Candida albicans Plasma membrane ATPase (PMA1) [A0A1D8PJ01]

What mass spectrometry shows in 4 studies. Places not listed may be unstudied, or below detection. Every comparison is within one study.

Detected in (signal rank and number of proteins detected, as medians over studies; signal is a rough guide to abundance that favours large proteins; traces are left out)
- cultured cells | no. 46 of 3400 (4 studies, 21 to 130)

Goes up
- Lee medium vs YNB minimal medium — Candida albicans SC5314 cells — 2.6-fold (n=4)
- Spider medium vs YNB minimal medium — Candida albicans SC5314 cells — 1.7-fold (n=4)